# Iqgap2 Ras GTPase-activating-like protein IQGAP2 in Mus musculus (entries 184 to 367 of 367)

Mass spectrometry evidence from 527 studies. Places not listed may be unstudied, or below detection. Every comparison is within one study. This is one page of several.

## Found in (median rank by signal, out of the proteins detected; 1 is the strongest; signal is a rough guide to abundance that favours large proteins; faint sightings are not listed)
- KPK cells [rank 2000 of 3700 (1 study)]
- mini-oocytes [rank 2600 of 6000 (1 study)]
- neural retina [rank 2500 of 5300 (1 study)]
- spleen B cells [rank 2600 of 5900 (2 studies, 2100 to 3000)]
- cardiac outflow tract [rank 2700 of 6200 (1 study)]
- brain [rank 2600 of 6000 (26 studies, middle half 1600 to 3100)]
- lung [rank 2600 of 6000 (16 studies, middle half 1400 to 3400)]
- gonadal adipose tissue [rank 2700 of 6400 (1 study)]
- cortico-hippocampal neurons [rank 2100 of 3800 (1 study)]
- cortical cultures (Mus musculus with Human alphaherpesvirus 1) [rank 2300 of 4100 (1 study)]
- hematopoietic progenitor cells [rank 2900 of 6600 (1 study)]
- IMG microglial cells [rank 3100 of 7700 (2 studies, 2300 to 4000)]
- adipose tissue [rank 2900 of 6500 (1 study)]
- retina [rank 2800 of 6100 (5 studies, 1600 to 3900)]
- skin [rank 2700 of 5400 (2 studies, 1000 to 4300)]
- cortex [rank 3000 of 6700 (1 study)]
- lens [rank 2100 of 3200 (1 study)]
- pancreatic epithelial cells [rank 2700 of 5400 (1 study)]
- brain endothelial cells [rank 3000 of 6400 (2 studies, 2200 to 3800)]
- dentate gyrus granule cell layer [rank 2300 of 3700 (1 study)]
- full-grown oocytes [rank 2500 of 4200 (1 study)]
- embryonic stem cells [rank 2800 of 5200 (17 studies, middle half 2000 to 3000)]
- spermatogonia [rank 3400 of 7300 (1 study)]
- hippocampal CA pyramidal cell layer [rank 2400 of 3800 (1 study)]
- cortical neurons [rank 3300 of 6900 (3 studies, 2500 to 4300)]
- CGR8 cells [rank 3200 of 6000 (1 study)]
- BV-2 cells [rank 3500 of 7100 (2 studies, 2900 to 4100)]
- embryonic cerebral cortex [rank 3300 of 6200 (2 studies, 3300 to 3400)]
- striatum [rank 3600 of 7200 (4 studies, 2000 to 5400)]
- hippocampal neurons [rank 3900 of 8000 (1 study)]
- heart left ventricle [rank 3100 of 5100 (1 study)]
- spermatocytes [rank 3700 of 7000 (1 study)]
- bEnd.3 cells [rank 3300 of 5600 (1 study)]
- lung adenocarcinoma cells [rank 3400 of 5500 (1 study)]
- cancer-associated fibroblasts [rank 3500 of 5500 (1 study)]
- thoracic aorta [rank 4400 of 7900 (1 study)]
- skeletal muscle [rank 4400 of 7500 (2 studies, 4100 to 4800)]
- primary neurons [rank 5600 of 9200 (1 study)]
- hippocampal graft (Homo sapiens with Mus musculus) [rank 5200 of 7600 (1 study)]

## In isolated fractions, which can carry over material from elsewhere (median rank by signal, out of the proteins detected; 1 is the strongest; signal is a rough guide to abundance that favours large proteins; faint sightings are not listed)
- liver, extracellular matrix [rank 70 of 2800 (1 study)]
- liver, post-nuclear supernatant [rank 88 of 3800 (1 study)]
- T-cell blasts, T-cell immunological synaptosomes [rank 99 of 3300 (1 study)]
- splenic dendritic cells, plasma membrane [rank 78 of 1400 (1 study)]
- liver, cytoplasm [rank 220 of 6600 (1 study)]
- intestinal organoids, mitochondria [rank 160 of 2700 (1 study)]
- primary hepatocytes, insoluble fraction [rank 170 of 2200 (1 study)]
- T-cell blasts, exosomes [rank 360 of 3100 (1 study)]
- cytotoxic T cells, extracellular vesicles [rank 210 of 1100 (2 studies, 73 to 350)]
- liver, nuclear extract [rank 570 of 6500 (1 study)]
- liver, mitochondria [rank 420 of 2300 (4 studies, 240 to 630)]
- cerebral cortex, synaptoneurosomes [rank 880 of 8600 (1 study)]
- macrophages, ribosomes [rank 370 of 1400 (1 study)]
- bone marrow, membranes [rank 910 of 8500 (1 study)]
- bone marrow, cytoplasm [rank 860 of 7300 (1 study)]
- liver, nucleus [rank 540 of 2800 (1 study)]
- small intestinal epithelial cells, cytosol [rank 720 of 4900 (1 study)]
- liver, membranes [rank 690 of 3500 (1 study)]
- intestine, integral membranes [rank 540 of 1900 (1 study)]
- pancreas, soluble fraction [rank 860 of 4000 (1 study)]
- mesothelial cells, cytosol [rank 930 of 4200 (1 study)]
- hippocampus, cytosol [rank 1300 of 7800 (1 study)]
- mesothelial cells, membranes [rank 880 of 3700 (1 study)]
- hippocampus, synaptosomes [rank 1200 of 4900 (2 studies, 980 to 1300)]
- brain microvessels, microvascular fragments [rank 2500 of 9100 (1 study)]

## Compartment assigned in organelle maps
- plasma membrane [cortical neurons, primary neurons]
- cytoplasm [liver]
- cytosol [RAW264.7 cells]

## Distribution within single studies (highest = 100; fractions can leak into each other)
- podocytes 100, mesangial cells 1, glomerular endothelial cells 1
- liver 100, kidney 20, brain 13
- intestinal villus 100, intestinal smooth muscle 40, intestinal crypt (Paneth cell-enriched) 31
- thymus 100, spleen 67, kidney 9, lung 5
- late 2-cell embryo 100, 4-cell embryo 95, 8-cell embryo 91, morula 79, down to blastocyst 42
- cultured microglia 100, BV-2 cells 36, microglia 1
- hippocampus 100, cerebral cortex 28, cerebellum 20
- liver 100, kidney 31, brain 17
- liver 100, stomach 45, large intestine 40, small intestine 26, down to brain 7
- dorsal root ganglion 100, sciatic nerve 92, paw skin 42
- fractions of neural stem cells: cytosol 100, whole 74, nucleus 45
- hippocampus 100, septum 34, frontal cortex 26, striatum 16, down to cerebellum 9

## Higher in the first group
- mouse Ba/F3 cells expressing FLT3-ITD with the insertion in the juxtamembrane domain; quizartinib (24 h) vs untreated: 1.7× (n=4)
- mouse Ba/F3 cells expressing FLT3-ITD with the insertion in the tyrosine kinase domain; quizartinib (24 h) vs untreated: 1.8× (n=4)
- brain of C57BL/6J mice; 4 weeks vs 1 week of age: 1.6× (n=9)
- EpCAM+ colonic epithelial cells sorted from distal colon of C57BL/6 mice; C. rodentium-attached vs non-attached cells, wild-type infection at 6 dpi: 1.5× (n=3)
- mouse E14Tg2a embryonic stem cells; serum/LIF steady state vs 2iL ground state: 1.9× (n=3)
- mouse E14Tg2a embryonic stem cells; 2iL to serum/LIF for 7 days vs 2iL: 2.3× (n=3)
- mouse E14 embryonic stem cells; mTOR inhibitor (48 h) vs untreated: 1.7× (n=3)
- mouse CCE embryonic stem cells; Lsd1 knockout vs wild type: 1.3× (n=4)
- mouse EPP2 pancreatic cancer cells with doxycycline-induced Cas9; 50 nM rapamycin (40 h) vs DMSO in Elp3 knockout cells: 1.5× (n=5)
- neutrophils differentiated from mouse Hoxb8 cells for 4 days vs mouse Hoxb8 cell-derived progenitors, before differentiation; day 4 neutrophils vs day 0 progenitors, control cells: 2.1× (n=3)
- mini-gut organoids grown from mouse Lgr5+ intestinal stem cells in Matrigel; differentiated enterocyte-like state (Wnt inhibition with IWP-2) vs crypt-like state (Wnt stimulation with CHIR99021): 3.5× (n=3)
- mini-gut organoids grown in Matrigel from mouse Lgr5+ intestinal stem cells; differentiated (Wnt inhibition, IWP-2) vs crypt-like (Wnt stimulation, CHIR99021): 3.5× (n=3)
- cytoplasmic fraction of livers from 3-month-old C57BL/6 mice; p62 S351A knock-in vs p62 wild type, both with hepatocyte Atg7 knockout: 1.6×
- cytoplasmic fraction of livers from 3-month-old C57BL/6 mice; p62 T352A knock-in vs p62 wild type, both with hepatocyte Atg7 knockout: 1.9×
- oocyte-like cells (mini-oocytes) induced in culture from mouse embryonic stem cells vs fully grown oocytes collected from ovaries of mice; 8F mini-oocytes (day 21) vs in vivo fully grown oocytes: 3.7× (n=3)
- pancreatic islets of female mice; beta-cell Vps41 knockout vs floxed control: 3× (n=3)
- primary hepatocytes isolated from liver of adult male C57BL/6NTac mice and 2D-cultured vs liver of adult male C57BL/6NTac mice; 24 h 2D culture of primary hepatocytes vs whole liver: 2.7× (n=8)
- right ventricle of mice; Pkp2 conditional knockout vs control: 1.4× (n=5)
- small intestinal crypts of young mice; dietary restriction vs ad libitum feeding: 1.6× (n=4)
- testes of adult mice; Mov10l1 conditional knockout vs littermate control: 2.9× (n=5)

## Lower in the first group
- B cells purified from lymph nodes of adult C57BL/6 mice; anti-IgM + IL-4 (40 h) vs naive: 2.4× (n=3)
- cytoplasmic fraction of bone marrow cells from INR leukemic mice co-cultured with bone marrow endothelial cells; Compound 27 Elovl1 inhibitor (5 days) vs vehicle: 1.7× (n=3)
- membrane fraction of bone marrow cells from INR leukemic mice co-cultured with bone marrow endothelial cells; Compound 27 Elovl1 inhibitor (7 days) vs vehicle: 2× (n=3)
- bone marrow-derived macrophages from C57BL/6 mice differentiated in culture with M-CSF; PGN4.9 nanoadjuvant vs no nanoadjuvant, in IL-4-polarised macrophages: 2.5× (n=3)
- primary CD4+ T cells from mice transduced with an empty vector; CD3/CD28 activation for 24 h vs non-stimulated, empty vector: 2× (n=4)
- primary CD4+ T cells from mice transduced with an empty vector; CD3/CD28 activation for 48 h vs non-stimulated, empty vector: 2× (n=4)
- CD8+ T cells from wild-type mice; CD3/CD28 stimulation for 48 h vs not stimulated, Foxk1 knockout: 3.6× (n=4)
- cochleae of male BALB/c mice vs cochleae of adult male BALB/c mice; neonatal vs normal-hearing adult: 5.8× (n=3)
- cultured early preimplantation embryos of mice; cycloheximide (9 h) vs untreated (9 h): 1.9× (n=2)
- cultured early preimplantation embryos of mice; cycloheximide (12 h) vs untreated (12 h): 2.2× (n=2)
- mouse embryonic stem cells (E14TG2a) differentiated towards epiblast-like cells; 24 h of epiblast-like cell induction vs untreated: 2.1× (n=4)
- mouse embryonic stem cells (E14TG2a) differentiated towards epiblast-like cells; 48 h of epiblast-like cell induction vs untreated: 4.9× (n=4)
- mouse E14Tg2a embryonic stem cells; CHIR99021 only (PD0325901 withdrawn) for 1 day vs 2iL: quantified only in 2iL control (n=3)
- mouse CCE embryonic stem cells; wild-type LSD1 rescue vs Lsd1 knockout: 1.3× (n=4)
- epididymal visceral white adipose tissue of mice; 4 weeks high-fat diet then 4 weeks chow vs 8 weeks regular chow: 1.9× (n=5)
- mouse embryonic stem cell-derived gastruloids; 48 h vs 0 h: 3.5× (n=3)
- mouse embryonic stem cell-derived gastruloids; 72 h vs 0 h: 2.1× (n=3)
- immortalized adult-derived mouse microglial (IMG) cells; interleukin-4 (24 h) vs untreated, in wild type cells: 1.6× (n=3)
- immortalized adult-derived mouse microglial (IMG) cells; interleukin-4 (24 h) vs untreated, in Kdm5b knockout cells: 1.6× (n=3)
- immortalized mouse macrophages (wild type); LPS (24 h) vs untreated: 2.2× (n=3)
- immortalized mouse macrophages with CRISPR MARCKS knockout; LPS (24 h) vs untreated, in MARCKS knockout cells: 1.7× (n=3)
- inguinal white adipose tissue of adult male C57BL/6J mice; high-fat diet-induced obesity vs chow-fed control: 1.5× (n=5)
- isolated glomeruli of mice; anti-THSD7A IgG vs control IgG, in wild-type mice: 1.9× (n=7)
- Slc33a1 knockout KPK mouse lung cancer cells; Slc33a1 knockout with empty vector vs Slc33a1 cDNA add-back: 1.5× (n=3)
- mitochondria isolated from liver of adult C3H/HeJ mice; DEN-induced tumor vs saline-treated liver: 5.9× (n=8)
- mitochondria isolated from liver of adult C3H/HeJ mice; DEN-induced tumor vs nontumor tissue of DEN-treated mice: 4.1× (n=9)
- livers of 5-week-old HyD-LIR flox/flox mice; hepatocyte-specific HyD-LIR-Venus expression (Alb-Cre) vs HyD-LIR flox/flox control without Cre: 1.8×
- ultrapure mitochondria isolated from liver of adult male C57BL/6N mice on a chow diet; IMT vs vehicle, both on a chow diet: 1.6× (n=3)
- livers of adult female mice after 24 h fasting; hepatocyte Tsc1 knockout with RagA GTP vs wild type: 1.7× (n=4)
- cytoplasmic fraction of livers from 3-month-old C57BL/6 mice; hepatocyte-specific Atg7 knockout vs control: 2.2×
- cytoplasmic fraction of livers from 3-month-old C57BL/6 mice; hepatocyte Atg7 knockout with p62 S351A vs control: 1.7×
- cultured primary mouse mast cells; IL-4 and IL-33 vs untreated: 1.5× (n=4)
- cultured primary mouse mast cells; IgE, IL-4 and IL-33 vs untreated: 1.9× (n=4)
- mouse MH22a hepatoma cells; tirapazamine-resistant subline (kept in 5 µM tirapazamine) vs parental line: 1.4× (n=3)
- naive CD4+ T cells purified from spleens of mice; 24 h activation with anti-CD3/CD28 vs resting, young mice: 4.9× (n=3)
- neocortex lysate of CD-1 mice; P0 vs E17: 1.9× (n=3)
- oocytes isolated from mouse ovaries; postnatal day 21 vs day 15: 1.7× (n=6)
- murine T cells; hypoxia vs normoxia, wild type: 1.6× (n=4)

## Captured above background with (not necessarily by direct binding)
- ChIP pull-downs of crosslinked chromatin from mouse R1E embryonic stem cells; TRF2 ChIP vs IgG ChIP: 53× (n=4)
- ChIP pull-downs of crosslinked chromatin from mouse liver; TRF2 ChIP vs IgG ChIP: 49× (n=4)
- anti-HA lysosome immunoprecipitates from mouse Neuro-2a neuroblastoma cells; TMEM192-3xHA anti-HA LysoIP vs untagged background, cells without human APOE: 24× (n=3)

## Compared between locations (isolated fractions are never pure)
- Mus musculus; cerebellum vs frontal cortex: 3.1× lower (n=8)
- Mus musculus; GFP-positive interneurons vs GFP-negative cells, both sham: 2× higher (n=6)
- Mus musculus; cTECs vs mTECs: 1.8× higher (n=3)
- Mus musculus; dorsal spinal cord vs dorsal root ganglia: quantified only in DRG (n=6)
- FACS-sorted cells from mouse embryonic stem cell-derived gastruloids; BFP-positive vs reporter-negative cells: 1.7× lower (n=3)
- Mus musculus; hippocampus vs cerebral cortex: 8× higher (n=16)
- laser-capture microdissected regions of mouse small intestine; crypt region (Paneth cell-enriched) vs villi: 3.3× lower (n=3)
- Mus musculus; villi vs crypts, both pair-fed: 3.1× higher (n=7)
- Mus musculus; kidney vs brain: 1.5× higher (n=2)
- Mus musculus; kidney vs brain: 1.7× higher (n=2)
- Mus musculus nuclear extract; kidney vs liver, ZT4: 7.4× lower (n=3)
- Mus musculus nuclear extract; kidney vs liver, ZT7: 5.7× lower (n=3)
- Mus musculus nuclear extract; kidney vs liver, ZT10: 4.8× lower (n=3)
- Mus musculus; abscess vs cortex, 4 days post infection: 2.3× lower (n=3)
- Mus musculus; Lgr5-high cells vs Lgr5-low cells: 3.1× lower (n=12)
- hepatocytes sorted by CD73 and E-cadherin from mouse liver; lobule layer 8 vs lobule layer 1: 1.6× lower (n=5)
- Mus musculus; liver vs brain: 7.5× higher (n=2)
- Mus musculus; liver vs brain: 5.7× higher (n=2)
- Mus musculus nuclear extract; lung vs liver, ZT7: 33× lower (n=3)
- Mus musculus nuclear extract; lung vs liver, ZT10: 34× lower (n=3)
- mouse neural stem cells; nucleus vs whole cell input: 1.6× lower (n=4)
- mouse neural stem cells; nucleus vs cytosol: 2.3× lower (n=4)
- Mus musculus; pDC vs cDC1: 1.9× higher (n=4)
- Mus musculus; pDC vs cDC2: 2.2× higher (n=4)
- Mus musculus; podocytes vs endothelial cells: 210× higher (n=5)
- Mus musculus; preCFU-E vs preMegE, both wild type: 2× lower (n=3)
- Mus musculus; epithelial cell-enriched fraction vs whole jejunum tissue: 1.6× higher (n=9)
- Mus musculus T-cell blasts; TIS vs parental cell lysate: 16× higher (n=3)
- Mus musculus T-cell blasts; exosomes vs parental cell lysate: 4.9× higher (n=3)
- Mus musculus T-cell blasts; TIS vs parental cell lysate: 11× higher (n=3)
- Mus musculus T-cell blasts; exosomes vs parental cell lysate: 4.5× higher (n=3)

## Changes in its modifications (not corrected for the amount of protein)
- S16 phosphorylation (Q3UQ44): mouse Ba/F3 cells expressing FLT3-ITD with the insertion in the juxtamembrane domain; quizartinib (24 h) vs untreated: 1.8× lower (n=4)
- S16 phosphorylation (Q3UQ44): cortex of 4-6 week-old mice; TrkC D240A;D242A knock-in vs wild type: 1.4× higher (n=4)
- S16 phosphorylation (Q3UQ44): mouse embryonic stem cells grown in SILAC medium; etoposide (0.5 µM, 4 h) vs untreated: 1.6× higher (n=2)
- S16 phosphorylation (Q13576): Erk1-knockout, Erk2-null mouse embryonic stem cells expressing analogue-sensitive Erk2 Q103A and inducible cRAF-ErT2; 4OHT induction of cRAF-ErT2 (2 h) vs non-induced, both with DMSO: 3.2× higher (n=3)
- S16 phosphorylation (Q13576): Erk1-knockout, Erk2-null mouse embryonic stem cells expressing analogue-sensitive Erk2 Q103A and inducible cRAF-ErT2; 1-NM-PP1 vs DMSO pretreatment, both with 4OHT induction: 2.1× lower (n=3)
- S16 phosphorylation (Q3UQ44): liver of mice; long-acting glucagon analogue vs vehicle, chow diet: 5.2× higher (n=4)
- S16 phosphorylation (Q3UQ44): liver of mice; long-acting glucagon analogue vs vehicle, wild type on high-fat diet: 2.5× higher (n=4)
- S16 phosphorylation (Q3UQ44): isolated pancreatic islets of mice; norepinephrine (30 min) vs untreated: 1.4× lower (n=3)
- S24 phosphorylation (Q3UQ44): hippocampus of adult male C57BL/6N mice; pilocarpine-induced status epilepticus vs mock treatment, both 4 h after, diazepam given to both: 1.3× lower (n=4)
- S396 phosphorylation (Q3UQ44): mouse Ba/F3 pro-B cells expressing JAK2 V617F; Ybx1 shRNA knockdown vs non-targeting shRNA: 2.5× lower (n=4)
- S554 phosphorylation (Q3UQ44): liver of mice; long-acting glucagon analogue vs vehicle, chow diet: 5.8× higher (n=4)
- S554 phosphorylation (Q3UQ44): liver of mice; long-acting glucagon analogue vs vehicle, wild type on high-fat diet: 4.8× higher (n=4)
- T1349 phosphorylation (Q3UQ44): hippocampus of adult male C57BL/6N mice; pilocarpine-induced status epilepticus vs mock treatment, both 4 h after, diazepam given to both: 1.5× lower (n=4)